# Sus scrofa SLA-DRA1, MHC class II antigen

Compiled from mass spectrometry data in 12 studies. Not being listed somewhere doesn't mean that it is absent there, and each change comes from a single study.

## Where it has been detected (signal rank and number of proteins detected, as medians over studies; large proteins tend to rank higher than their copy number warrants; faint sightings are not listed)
• proximal colon	rank 200 of 3500 (1 study)
• lung	rank 160 of 920 (1 study)
• glomerulus	rank 200 of 1400 (1 study)
• cecum	rank 520 of 3500 (1 study)
• lung	rank 760 of 6100 (1 study)
• distal colon	rank 550 of 3200 (1 study)
• heart left ventricle	rank 660 of 3500 (1 study)
• heart	rank 810 of 2400 (1 study)
• endometrium	rank 1500 of 5100 (1 study)
• kidney	rank 1300 of 3300 (1 study)
• breast	rank 1100 of 2200 (1 study)
• jejunum	rank 1400 of 3500 (1 study)
• duodenum	rank 1600 of 3500 (1 study)
• pancreas	rank 3100 of 6000 (1 study)
• anterior pituitary cells	rank 4100 of 6400 (1 study)

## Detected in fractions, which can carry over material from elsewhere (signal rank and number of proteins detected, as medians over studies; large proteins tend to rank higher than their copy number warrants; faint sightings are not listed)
• gastric parietal cells, tubulovesicles	rank 400 of 2400 (1 study)
• gastric parietal cells, stimulation-associated vesicles	rank 560 of 2400 (1 study)

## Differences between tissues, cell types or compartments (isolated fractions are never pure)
• jejunum vs proximal colon, in gastrointestinal mucus of adult pig: 1.6-fold lower (n=3)